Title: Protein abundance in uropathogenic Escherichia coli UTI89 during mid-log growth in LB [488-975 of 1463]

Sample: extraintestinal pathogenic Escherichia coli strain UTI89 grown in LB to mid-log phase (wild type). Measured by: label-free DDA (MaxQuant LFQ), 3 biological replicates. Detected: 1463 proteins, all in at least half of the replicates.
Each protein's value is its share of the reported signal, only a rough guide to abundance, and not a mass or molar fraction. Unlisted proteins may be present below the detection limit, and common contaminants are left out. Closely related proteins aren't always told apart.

yheS Putative ATP-binding component of a transport system; 180 ppm
rlmM Ribosomal RNA large subunit methyltransferase M; 180 ppm
yjgF Uncharacterized protein; 180 ppm
acs Acetyl-coenzyme A synthetase; 170 ppm
lepB Signal peptidase I; 170 ppm
mrcB Penicillin-binding protein 1B; 170 ppm
serC Phosphoserine aminotransferase; 170 ppm
folE GTP cyclohydrolase 1; 170 ppm
UTI89_C2305 Putative glycosyltransferase; 170 ppm
hemY Protoheme IX synthesis late stage protein; 170 ppm
pbpG Penicillin-binding protein 7 (D-alanyl-D-alanine-endopeptidase) (DD-endopeptidase); 170 ppm
hpt Hypoxanthine phosphoribosyltransferase; 170 ppm
malP Alpha-1,4 glucan phosphorylase; 170 ppm
gntR Gluconate utilization system GNT-I transcriptional repressor; 170 ppm
bcp Thioredoxin peroxidase; 170 ppm
corA Magnesium transport protein CorA; 170 ppm
queF NADPH-dependent 7-cyano-7-deazaguanine reductase; 160 ppm
putA Bifunctional protein PutA; 160 ppm
folD Bifunctional protein FolD; 160 ppm
nuoI NADH-quinone oxidoreductase subunit I; 160 ppm
murG UDP-N-acetylglucosamine--N-acetylmuramyl-(pentapeptide) pyrophosphoryl-undecaprenol N-acetylglucosamine transferase; 160 ppm
pth Peptidyl-tRNA hydrolase; 160 ppm
mltA Murein hydrolase A; 160 ppm
udk Uridine kinase; 160 ppm
galM Aldose 1-epimerase; 160 ppm
potA Spermidine/putrescine import ATP-binding protein PotA; 160 ppm
hslO 33 kDa chaperonin; 160 ppm
rlmE Ribosomal RNA large subunit methyltransferase E; 160 ppm
pgl 6-phosphogluconolactonase; 160 ppm
nanK N-acetylmannosamine kinase; 150 ppm
yeaD Putative glucose-6-phosphate 1-epimerase; 150 ppm
panC Pantothenate synthetase; 150 ppm
tgt Queuine tRNA-ribosyltransferase; 150 ppm
tolQ Tol-Pal system protein TolQ; 150 ppm
ucpA Oxidoreductase UcpA; 150 ppm
rhlE ATP-dependent RNA helicase RhlE; 150 ppm
cspA Cold shock protein 7.4, transcriptional activator of hns; 150 ppm
nlpD Lipoprotein NlpD; 150 ppm
lpcA Phosphoheptose isomerase; 150 ppm
hlpA Chaperone protein Skp; 150 ppm
mrp Iron-sulfur cluster carrier protein; 150 ppm
kpsF Arabinose 5-phosphate isomerase; 150 ppm
trmJ tRNA (cytidine/uridine-2'-O-)-methyltransferase TrmJ; 150 ppm
nuoA NADH-quinone oxidoreductase subunit A; 150 ppm
uxuA Mannonate dehydratase; 150 ppm
obg GTPase Obg; 150 ppm
UTI89_C3988 Inner membrane lipoprotein DcrB; 150 ppm
truD tRNA pseudouridine synthase D; 140 ppm
fdoH Formate dehydrogenase iron-sulfur subunit; 140 ppm
mtnN 5'-methylthioadenosine/S-adenosylhomocysteine nucleosidase; 140 ppm
lptE LPS-assembly lipoprotein LptE; 140 ppm
dadX Alanine racemase; 140 ppm
cpxR Transcriptional regulatory protein CpxR; 140 ppm
hemE Uroporphyrinogen decarboxylase; 140 ppm
fmt Methionyl-tRNA formyltransferase; 140 ppm
malK Maltose/maltodextrin import ATP-binding protein MalK; 140 ppm
dnaA Chromosomal replication initiator protein DnaA; 140 ppm
trmB tRNA (guanine-N(7)-)-methyltransferase; 140 ppm
era GTPase Era; 140 ppm
guaC GMP reductase; 140 ppm
yfeX Uncharacterized protein; 140 ppm
fnr Fumarate and nitrate reduction regulatory protein; 140 ppm
ribC Riboflavin synthase; 140 ppm
secG Protein-export membrane protein SecG; 140 ppm
cysB Positive transcriptional regulator for cysteine regulon; 140 ppm
lpxD UDP-3-O-(3-hydroxymyristoyl)glucosamine N-acyltransferase; 140 ppm
crl Sigma factor-binding protein Crl; 140 ppm
rsmA Ribosomal RNA small subunit methyltransferase A; 140 ppm
rodZ Cytoskeleton protein RodZ; 140 ppm
ftsA Cell division protein FtsA; 140 ppm
dacC Serine-type D-Ala-D-Ala carboxypeptidase; 140 ppm
purR HTH-type transcriptional repressor PurR; 130 ppm
rsmB Ribosomal RNA small subunit methyltransferase B; 130 ppm
rcsF Outer membrane lipoprotein RcsF; 130 ppm
minE Cell division topological specificity factor; 130 ppm
oxyR Hydrogen peroxide-inducible genes activator; 130 ppm
zapD Cell division protein ZapD; 130 ppm
aldA Aldehyde dehydrogenase A; 130 ppm
mrcA DD-transpeptidase; 130 ppm
sdhC Succinate dehydrogenase cytochrome b556 subunit; 130 ppm
phoP Transcriptional regulatory protein; 130 ppm
psd Phosphatidylserine decarboxylase proenzyme; 130 ppm
sdaA L-serine dehydratase; 130 ppm
ligA DNA ligase; 130 ppm
UTI89_C4910 Nuclear transport factor 2 family protein; 130 ppm
UTI89_P011 Putative exported protein; 130 ppm
yhbL Glyoxalase; 130 ppm
ftsE Cell division ATP-binding protein FtsE; 130 ppm
ibpA Small heat shock protein IbpA; 130 ppm
nuoH NADH-quinone oxidoreductase subunit H; 130 ppm
UTI89_C2988 Uncharacterized protein; 130 ppm
yhiR Ribosomal RNA large subunit methyltransferase J; 130 ppm
UTI89_P141 AB hydrolase-1 domain-containing protein; 130 ppm
malE Maltodextrin-binding protein; 130 ppm
uvrA UvrABC system protein A; 130 ppm
cydB Cytochrome d terminal oxidase polypeptide subunit II; 130 ppm
engB Probable GTP-binding protein EngB; 130 ppm
zntA Lead, cadmium, zinc and mercury transporting ATPase; 120 ppm
fdhE Protein FdhE; 120 ppm
ldhA Fermentative D-lactate dehydrogenase, NAD-dependent; 120 ppm
UTI89_C2371 Fructose-bisphosphate aldolase class 1; 120 ppm
accB Biotin carboxyl carrier protein of acetyl-CoA carboxylase; 120 ppm
luxS S-ribosylhomocysteine lyase; 120 ppm
ribF Riboflavin biosynthesis protein; 120 ppm
ghrB Glyoxylate/hydroxypyruvate reductase B; 120 ppm
glpT Glycerol-3-phosphate transporter; 120 ppm
fur Ferric uptake regulation protein; 120 ppm
tyrB Aminotransferase; 120 ppm
narL NarL transcriptional dual regulator; 120 ppm
oppA Periplasmic oligopeptide-binding protein; 120 ppm
ygiF Uncharacterized protein; 120 ppm
folC Dihydrofolate synthase/folylpolyglutamate synthase; 120 ppm
relA GTP pyrophosphokinase; 120 ppm
mfd Transcription-repair-coupling factor; 120 ppm
betB NAD/NADP-dependent betaine aldehyde dehydrogenase; 120 ppm
mnmA tRNA-specific 2-thiouridylase MnmA; 110 ppm
yhhX Putative oxidoreductase YhhX; 110 ppm
trmA tRNA/tmRNA (uracil-C(5))-methyltransferase; 110 ppm
tdk Thymidine kinase; 110 ppm
rbsA Ribose import ATP-binding protein RbsA; 110 ppm
atpB ATP synthase subunit a; 110 ppm
atpC ATP synthase epsilon chain; 110 ppm
ydfG Probable oxidoreductase YdfG; 110 ppm
cadA CadA, subunit of lysine decarboxylase; 110 ppm
gldA Glycerol dehydrogenase; 110 ppm
UTI89_C2268 Dynamin-type G domain-containing protein; 110 ppm
rlmG Ribosomal RNA large subunit methyltransferase G; 110 ppm
yejK Nucleoid-associated protein YejK; 110 ppm
add Adenosine deaminase; 110 ppm
uup ATP-binding protein Uup; 110 ppm
nadE NH(3)-dependent NAD(+) synthetase; 110 ppm
galK Galactokinase; 110 ppm
dfp Coenzyme A biosynthesis bifunctional protein CoaBC; 110 ppm
frdA Fumarate reductase flavoprotein subunit; 110 ppm
asnB Asparagine synthase (glutamine-hydrolyzing); 110 ppm
plsC 1-acyl-sn-glycerol-3-phosphate acyltransferase; 110 ppm
ubiD 3-octaprenyl-4-hydroxybenzoate carboxy-lyase; 110 ppm
ygdH AMP nucleosidase; 110 ppm
gpmB Probable phosphoglycerate mutase GpmB; 110 ppm
truB tRNA pseudouridine synthase B; 110 ppm
rapZ RNase adapter protein RapZ; 110 ppm
uspG Universal stress protein UspG; 110 ppm
hsdR Type I site-specific deoxyribonuclease; 110 ppm
cmoB tRNA U34 carboxymethyltransferase; 110 ppm
secF Protein-export membrane protein SecF; 110 ppm
UTI89_C2206 Colibactin self-protection protein ClbS; 110 ppm
ylaC Uncharacterized protein; 110 ppm
xasA Glutamate/gamma-aminobutyrate antiporter; 110 ppm
yrbD MlaD domain-containing protein; 110 ppm
UTI89_C1651 DUF3313 domain-containing protein; 100 ppm
aroA 3-phosphoshikimate 1-carboxyvinyltransferase; 100 ppm
yrbC Uncharacterized protein; 100 ppm
yhcJ Putative N-acetylmannosamine-6-phosphate 2-epimerase; 100 ppm
parE DNA topoisomerase 4 subunit B; 100 ppm
mscL Large-conductance mechanosensitive channel; 100 ppm
yeeX UPF0265 protein YeeX; 100 ppm
wbdM Putative glycosyltransferase WbdM; 100 ppm
dapA 4-hydroxy-tetrahydrodipicolinate synthase; 100 ppm
UTI89_C0756 UDP-glucose 4-epimerase; 100 ppm
rimP Ribosome maturation factor RimP; 99 ppm
aroB 3-dehydroquinate synthase; 98 ppm
truA tRNA pseudouridine synthase A; 97 ppm
dxs 1-deoxy-D-xylulose-5-phosphate synthase; 97 ppm
fliM Flagellar motor switch protein FliM; 96 ppm
uvrY Putative 2-component transcriptional regulator; 96 ppm
artP Arginine transport ATP-binding protein ArtP; 96 ppm
yfgM TPR_21 domain-containing protein; 96 ppm
yiaF Uncharacterized protein; 95 ppm
gshB Glutathione synthetase; 95 ppm
fdnG FdnG, alpha subunit of formate dehydrogenase-N; 95 ppm
pntB NAD(P) transhydrogenase subunit beta; 94 ppm
trxA Thioredoxin 1; 94 ppm
ttcA tRNA-cytidine(32) 2-sulfurtransferase; 94 ppm
wciP Putative rhamnosyltransferase; 93 ppm
elaB Uncharacterized protein; 93 ppm
tldD CsrA activity inhibitor TldD; 92 ppm
iscR HTH-type transcriptional regulator IscR; 92 ppm
rob Right origin-binding protein; 92 ppm
sohB Possible protease SohB; 92 ppm
cmoA Carboxy-S-adenosyl-L-methionine synthase; 92 ppm
gcd Glucose dehydrogenase; 92 ppm
nagA N-acetylglucosamine-6-phosphate deacetylase; 92 ppm
proC Pyrroline-5-carboxylate reductase; 90 ppm
ydaA Universal stress protein E; 90 ppm
potD Putrescine-binding periplasmic protein; 90 ppm
dapE Succinyl-diaminopimelate desuccinylase; 90 ppm
ybaY Uncharacterized protein; 90 ppm
pflA Pyruvate formate-lyase-activating enzyme; 89 ppm
gmk Guanylate kinase; 88 ppm
hemM Outer-membrane lipoprotein LolB; 87 ppm
yfhA Uncharacterized protein; 87 ppm, found in 2 of 3
mglA Galactose/methyl galactoside import ATP-binding protein MglA; 87 ppm
moaB Molybdenum cofactor biosynthesis protein B; 87 ppm
yniC Hexitol phosphatase B; 86 ppm
ycaO YcaO domain-containing protein; 86 ppm
yeeF Hypothetical transport protein YeeF; 85 ppm
fadR Fatty acid metabolism regulator protein; 85 ppm
rfaF ADP-heptose--lps heptosyltransferase II involved in lipopolysaccharide core biosynthesis; 85 ppm
arnA Bifunctional polymyxin resistance protein ArnA; 85 ppm
yjbN tRNA-dihydrouridine(20/20a) synthase; 85 ppm
dcd dCTP deaminase; 84 ppm
secE Protein translocase subunit SecE; 83 ppm
rffA dTDP-4-amino-4,6-dideoxygalactose transaminase; 83 ppm
basR Transcriptional regulatory protein basR/PmrA; 82 ppm
hsdS HsdS, type I site-specific deoxyribonuclease; 82 ppm
nuoE NADH dehydrogenase I subunit E; 82 ppm
yqhD Hypothetical oxidoreductase YqhD; 82 ppm
hrpA ATP-dependent helicase HrpA; 81 ppm
ydjA Putative NAD(P)H nitroreductase; 81 ppm
yegP Uncharacterized protein; 80 ppm
mdoD Glucans biosynthesis protein D; 80 ppm
nfuA Fe/S biogenesis protein NfuA; 80 ppm
degP Periplasmic serine endoprotease DegP-like; 79 ppm
ihfA Integration host factor subunit alpha; 79 ppm
murF UDP-N-acetylmuramoyl-tripeptide--D-alanyl-D-alanine ligase; 79 ppm
hemG Protoporphyrinogen oxidase; 79 ppm
fruR Catabolite repressor/activator; 78 ppm
cmk Cytidylate kinase; 78 ppm
murD UDP-N-acetylmuramoylalanine--D-glutamate ligase; 78 ppm
UTI89_C2572 Putative aminotransferase; 77 ppm
selD Selenide, water dikinase; 77 ppm
rpiR Protein RpiR; 77 ppm
glnB Nitrogen regulatory protein P-II; 76 ppm
eco Ecotin; 76 ppm
glpX Fructose-1,6-bisphosphatase; 76 ppm
asnA Aspartate--ammonia ligase; 75 ppm
fdoI Formate dehydrogenase-O, cytochrome B556 (FDO) subunit; 75 ppm
neuE NeuE protein; 75 ppm
mqo Probable malate:quinone oxidoreductase; 74 ppm
rbsK Ribokinase; 74 ppm
pyrF Orotidine 5'-phosphate decarboxylase; 74 ppm
prmB 50S ribosomal protein L3 glutamine methyltransferase; 74 ppm
ycfC High frequency lysogenization protein HflD; 73 ppm
rnd Ribonuclease D; 73 ppm
yjfH 23S rRNA (guanosine-2-O-)-methyltransferase RlmB; 73 ppm
csrA Translational regulator CsrA; 72 ppm
UTI89_C4911 UidR transriptional regulator; 72 ppm
gsk Inosine-guanosine kinase; 72 ppm
dsdA2 D-serine dehydratase 2; 72 ppm
folP Dihydropteroate synthase; 71 ppm
mprA Regulator of plasmid McrB operon; 71 ppm
UTI89_C0565 Methyltransf_12 domain-containing protein; 71 ppm
dld Quinone-dependent D-lactate dehydrogenase; 71 ppm
ppiC Peptidylprolyl isomerase; 71 ppm
ftsN Cell division protein FtsN; 71 ppm
metN Methionine import ATP-binding protein MetN; 71 ppm
yhjN Cyclic di-GMP-binding protein; 71 ppm
moeA Molybdopterin molybdenumtransferase; 71 ppm
ydbK Probable pyruvate-flavodoxin oxidoreductase; 71 ppm
grxB Glutaredoxin 2; 71 ppm
ftsK DNA translocase FtsK; 70 ppm
UTI89_C2269 Chemotaxis protein; 70 ppm
panB 3-methyl-2-oxobutanoate hydroxymethyltransferase; 70 ppm
ttk Nucleoid occlusion factor SlmA; 70 ppm
rsmH Ribosomal RNA small subunit methyltransferase H; 70 ppm
dkgA Bifunctional beta-keto ester reductase/2,5-diketo-D-gluconate reductase A; 70 ppm
yhdH Protein YhdH; 70 ppm
pepP Xaa-Pro aminopeptidase; 70 ppm
yedD Hypothetical lipoprotein YedD; 68 ppm
fldA Flavodoxin 1; 68 ppm
gpsA Glycerol-3-phosphate dehydrogenase [NAD(P)+]; 67 ppm
yehS Uncharacterized protein; 67 ppm
pdxH Pyridoxine/pyridoxamine 5'-phosphate oxidase; 67 ppm
yhjJ Protein YhjJ; 67 ppm
spoT Guanosine-3,5-bis(Diphosphate) 3-pyrophosphohydrolase; 67 ppm
dctA C4-dicarboxylate transport protein; 67 ppm
purL Phosphoribosylformylglycinamidine synthase; 67 ppm
fadD Long chain fatty acid CoA-ligase; 66 ppm
nagC Transcriptional repressor of nag (N-acetylglucosamine) operon; 66 ppm
yjbC Pseudouridine synthase; 66 ppm
ycfH Putative deoxyribonuclease YcfH; 66 ppm
yadG ABC transporter domain-containing protein; 66 ppm
rpiA Ribose-5-phosphate isomerase A; 66 ppm
bglX Beta-D-glucoside glucohydrolase; 66 ppm
yaaA UPF0246 protein YaaA; 65 ppm
nagD N-acetylglucosamine metabolism; 65 ppm
tatB Sec-independent protein translocase protein TatB; 65 ppm
qor Qor subunit of quinone oxidoreductase; 64 ppm
kdtA 3-deoxy-D-manno-octulosonic acid transferase; 63 ppm
yjiA CobW C-terminal domain-containing protein; 63 ppm
tyrR Transcriptional regulatory protein TyrR; 63 ppm
nanT Sialic acid transporter NanT; 63 ppm
mukE Chromosome partition protein MukE; 63 ppm
yrbF Putative ATP-binding component of a transport system; 62 ppm
smpB SsrA-binding protein; 62 ppm
lysC Aspartokinase; 62 ppm
yjaG Uncharacterized protein; 62 ppm
yjdB Uncharacterized protein; 62 ppm
rdgC Recombination-associated protein RdgC; 62 ppm
ybjU Low-specificity L-threonine aldolase; 61 ppm
murC UDP-N-acetylmuramate--L-alanine ligase; 61 ppm
trkA Trk system potassium uptake protein TrkA; 61 ppm
emrA Multidrug resistance protein A; 60 ppm
yihI Der GTPase-activating protein YihI; 60 ppm
ybaR Copper-transporting P-type ATPase; 60 ppm
gutQ Arabinose 5-phosphate isomerase; 59 ppm
ftsX Cell division protein FtsX; 59 ppm
rffD UDP-N-acetyl-D-mannosamine dehydrogenase; 58 ppm
ygcF 7-carboxy-7-deazaguanine synthase; 58 ppm
ppx Exopolyphosphatase; 58 ppm
modE Transcriptional regulator ModE; 58 ppm
frsA Esterase FrsA; 58 ppm
nuoJ NADH-quinone oxidoreductase subunit J; 57 ppm
aroG Phospho-2-dehydro-3-deoxyheptonate aldolase; 57 ppm
ftnA Ferritin; 57 ppm
ybdG Uncharacterized protein; 57 ppm
ung Uracil-DNA glycosylase; 57 ppm
visC Protein VisC; 57 ppm
nuoM NADH dehydrogenase I subunit M; 57 ppm
hemN Coproporphyrinogen-III oxidase; 57 ppm
argI Ornithine carbamoyltransferase; 56 ppm
manA Mannose-6-phosphate isomerase; 56 ppm
epd D-erythrose-4-phosphate dehydrogenase; 56 ppm
ycgC Phosphoenolpyruvate--glycerone phosphotransferase; 56 ppm
pqiB Paraquat-inducible protein B; 56 ppm
glnQ GlnQ protein, subunit of glutamine ABC transporter; 56 ppm
pdxJ Pyridoxine 5-phosphate synthase; 55 ppm
iadA Isoaspartyl dipeptidase; 55 ppm
glpR Glycerol-3-phosphate regulon repressor; 55 ppm
sppA Protease 4; 55 ppm
UTI89_C2583 Uncharacterized Nudix hydrolase YfcD; 55 ppm
yfiD Autonomous glycyl radical cofactor; 55 ppm
kpsC Capsule polysaccharide export protein KpsC; 55 ppm
rsuA Pseudouridine synthase; 55 ppm
gudD Glucarate dehydratase; 54 ppm
cdh CDP-diacylglycerol pyrophosphatase; 54 ppm
ybjP Putative lipoprotein YbjP; 54 ppm
mdoH Glucans biosynthesis glucosyltransferase H; 54 ppm
yjgP Lipopolysaccharide export system permease protein LptF; 54 ppm
mnmE tRNA modification GTPase MnmE; 54 ppm
ribB 3,4-dihydroxy-2-butanone 4-phosphate synthase; 54 ppm
glcB Malate synthase G; 53 ppm
yahK Hypothetical zinc-type alcohol dehydrogenase-like protein yahK; 53 ppm
djlA Co-chaperone protein DjlA; 53 ppm
UTI89_C2711 Putative aminotransferase; 53 ppm
yjeQ Small ribosomal subunit biogenesis GTPase RsgA; 53 ppm
rimM Ribosome maturation factor RimM; 53 ppm
yqiC Ubiquinone biosynthesis accessory factor UbiK; 53 ppm
UTI89_C1139 Putative autotransporter; 52 ppm
poxB Pyruvate dehydrogenase; 52 ppm
serB O-phosphoserine phosphohydrolase; 52 ppm
queA S-adenosylmethionine:tRNA ribosyltransferase-isomerase; 52 ppm
sseA Sulfurtransferase; 52 ppm
ispH 4-hydroxy-3-methylbut-2-enyl diphosphate reductase; 52 ppm
xthA Exodeoxyribonuclease III; 52 ppm
yrbH Arabinose 5-phosphate isomerase; 51 ppm
efeB Deferrochelatase; 51 ppm
speD S-adenosylmethionine decarboxylase proenzyme; 51 ppm
ygcM 6-carboxy-5,6,7,8-tetrahydropterin synthase; 51 ppm
carA Carbamoyl-phosphate synthase small chain; 51 ppm
yggS Pyridoxal phosphate homeostasis protein; 51 ppm
pfkB Phosphofructokinase; 51 ppm
hemC Porphobilinogen deaminase; 50 ppm
UTI89_C2931 Putative YhbH sigma 54 modulator; 50 ppm
ybeJ Glutamate/aspartate periplasmic binding protein; 50 ppm
yhbN Lipopolysaccharide export system protein LptA; 49 ppm
minC Probable septum site-determining protein MinC; 49 ppm
rfaQ Lipopolysaccharide core biosynthesis glycosyl transferase rfaQ; 49 ppm
rfaJ Lipopolysaccharide 1,2-glucosyltransferase; 49 ppm
ycgT DhaK domain-containing protein; 49 ppm
htpX Protease HtpX; 49 ppm
tar Methyl-accepting chemotaxis protein II; 48 ppm
papA Major pilin subunit PapA; 48 ppm
mukF Chromosome partition protein MukF; 48 ppm
amiA N-acetylmuramoyl-L-alanine amidase; 48 ppm
pyrB Aspartate carbamoyltransferase catalytic subunit; 48 ppm
gadA Glutamate decarboxylase; 48 ppm, found in 2 of 3
UTI89_C2272 Uncharacterized protein; 48 ppm
UTI89_C4899 HTH LytTR-type domain-containing protein; 48 ppm
arnB UDP-4-amino-4-deoxy-L-arabinose--oxoglutarate aminotransferase; 48 ppm
panD Aspartate 1-decarboxylase; 48 ppm
UTI89_C1556 Putative DEOR-type transcriptional regulator; 48 ppm
fliL Flagellar protein FliL; 47 ppm
uvrD DNA helicase; 47 ppm
hdhA 7-alpha-hydroxysteroid dehydrogenase; 47 ppm
glk Glucokinase; 47 ppm
yfjG Ribosome association toxin RatA; 47 ppm
cysE Serine acetyltransferase; 47 ppm
purH Bifunctional purine biosynthesis protein PurH; 47 ppm
pdxY Pyridoxal kinase PdxY; 47 ppm
kefA Mechanosensitive channel protein KefA; 47 ppm
sufI Cell division protein FtsP; 47 ppm
nemA N-ethylmaleimide reductase; 47 ppm
ygiN Protein YgiN; 46 ppm
pstS Phosphate-binding protein PstS; 46 ppm
hemX Putative uroporphyrin-III C-methyltransferase; 46 ppm
putP Sodium/proline symporter; 46 ppm
dcuA Anaerobic C4-dicarboxylate transporter; 46 ppm
yebO Uncharacterized protein YebO; 46 ppm
usg USG-1 protein; 46 ppm
uxuB D-mannonate oxidoreductase; 46 ppm
UTI89_C4938 DNA (cytosine-5-)-methyltransferase; 46 ppm
ycfP UPF0227 protein YcfP; 46 ppm
rng Ribonuclease G; 45 ppm
lpxC UDP-3-O-acyl-N-acetylglucosamine deacetylase; 45 ppm
radA DNA repair protein RadA; 45 ppm
yqhA UPF0114 protein YqhA; 45 ppm
rsmG Ribosomal RNA small subunit methyltransferase G; 45 ppm
yggJ Ribosomal RNA small subunit methyltransferase E; 44 ppm
glgA Glycogen synthase; 44 ppm
basS Histidine kinase; 44 ppm
phoU Phosphate-specific transport system accessory protein PhoU; 44 ppm
yidA Uncharacterized protein; 44 ppm
tktB Transketolase; 44 ppm
ydhD Glutaredoxin; 44 ppm
yjgQ LPS export ABC transporter permease LptG; 43 ppm
ppk Polyphosphate kinase; 43 ppm
tsaD tRNA N6-adenosine threonylcarbamoyltransferase; 43 ppm
hisB Histidine biosynthesis bifunctional protein HisB; 43 ppm
UTI89_C1734 HTH cro/C1-type domain-containing protein; 43 ppm
ybgI Uncharacterized protein; 42 ppm
pyrD Dihydroorotate dehydrogenase (quinone); 42 ppm
prfA Peptide chain release factor 1; 42 ppm
mog Molybdopterin biosynthesis mog protein; 42 ppm
wecG UDP-N-acetyl-D-mannosaminuronic acid transferase; 42 ppm
yeaZ t(6)A37 threonylcarbamoyladenosine biosynthesis protein TsaB; 41 ppm
UTI89_C3248 Putative transporter protein; 41 ppm
ybiB Glycos_trans_3N domain-containing protein; 41 ppm
talA Transaldolase; 41 ppm
yibL Uncharacterized protein; 41 ppm
pstB Phosphate import ATP-binding protein PstB; 40 ppm
UTI89_C2270 PNPLA domain-containing protein; 40 ppm
glgC Glucose-1-phosphate adenylyltransferase; 40 ppm
iscU Iron-sulfur cluster assembly scaffold protein IscU; 40 ppm
senB Enterotoxin TieB protein; 40 ppm
dcp Peptidyl-dipeptidase dcp; 40 ppm
ybbN Putative thioredoxin-like protein; 40 ppm
yceD 23S rRNA accumulation protein YceD; 40 ppm
thrA Bifunctional aspartokinase/homoserine dehydrogenase; 40 ppm
ispB Octaprenyl diphosphate synthase; 40 ppm
pepT Peptidase T; 40 ppm
ftsI Peptidoglycan D,D-transpeptidase FtsI; 39 ppm
gsp Glutathionylspermidine synthase; 39 ppm
birA Bifunctional ligase/repressor BirA; 39 ppm
rstA Transcriptional regulatory protein RstA; 39 ppm
UTI89_C1020 Endopeptidase La; 39 ppm
ribA GTP cyclohydrolase-2; 39 ppm
ade Adenine deaminase; 39 ppm
yhhK PanD regulatory factor; 39 ppm
yheO Uncharacterized protein; 39 ppm
avtA Valine--pyruvate aminotransferase; 39 ppm
epmA Elongation factor P--(R)-beta-lysine ligase; 39 ppm
galF Alpha-D-glucosyl-1-phosphate uridylyltransferase; 39 ppm
UTI89_C5141 Uncharacterized protein; 39 ppm
tolR Tol-Pal system protein TolR; 39 ppm
tatE Probable Sec-independent protein translocase protein TatE; 39 ppm
yigI 4HBT domain-containing protein; 39 ppm
ispF 2-C-methyl-D-erythritol 2,4-cyclodiphosphate synthase; 38 ppm
rfaY Lipopolysaccharide core biosynthesis protein rfaY; 38 ppm
UTI89_C5095 Putative regulatory protein; 38 ppm
ybcJ S4 RNA-binding domain-containing protein; 38 ppm
tolA Membrane spanning protein TolA; 38 ppm
adhP Alcohol dehydrogenase, propanol-preferring; 38 ppm
serA 2-oxoglutarate reductase; 38 ppm
mltB Membrane-bound lytic murein transglycosylase B; 38 ppm
hisJ Histidine-binding periplasmic protein of high-affinity histidine transport system; 38 ppm
osmC Osmotically inducible protein OsmC; 38 ppm
gabT 4-aminobutyrate aminotransferase; 38 ppm
ybeX Putative transport protein; 37 ppm
ddlB D-alanine--D-alanine ligase; 37 ppm
gltB Glutamate synthase; 37 ppm
fabR HTH-type transcriptional repressor FabR; 37 ppm
dsbC Thiol:disulfide interchange protein; 37 ppm
ilvE Branched-chain-amino-acid aminotransferase; 37 ppm
degS Peptidase Do; 37 ppm
artI Arginine-binding periplasmic protein 1; 37 ppm
ygiB UPF0441 protein YgiB; 37 ppm
yccF Inner membrane protein YccF; 37 ppm
feoB Ferrous iron transport protein B; 36 ppm
sitA Putative iron transport protein, periplasmic-binding protein SitA; 36 ppm
cydD Transport ATP-binding protein CydD; 36 ppm
ybeD UPF0250 protein YbeD; 36 ppm
aroE Shikimate dehydrogenase (NADP(+)); 36 ppm
thiJ 4-methyl-5(B-hydroxyethyl)-thiazole monophosphate biosynthesis enzyme; 36 ppm
ybbO Putative oxidoreductase; 36 ppm
rnpA Ribonuclease P protein component; 36 ppm
UTI89_C2696 D-serine transporter DsdX; 36 ppm, found in 2 of 3
yohN Nickel/cobalt homeostasis protein RcnB; 36 ppm
ycaJ Replication-associated recombination protein A; 36 ppm
yeaG AAA_PrkA domain-containing protein; 36 ppm
dapB 4-hydroxy-tetrahydrodipicolinate reductase; 36 ppm
creA Protein CreA; 36 ppm, found in 2 of 3
erpA Iron-sulfur cluster insertion protein ErpA; 35 ppm
cheA Chemotaxis protein CheA; 35 ppm
rlpA Endolytic peptidoglycan transglycosylase RlpA; 35 ppm
ycgK Protein YcgK; 35 ppm
astC Succinylornithine transaminase; 35 ppm
coaA Pantothenate kinase; 35 ppm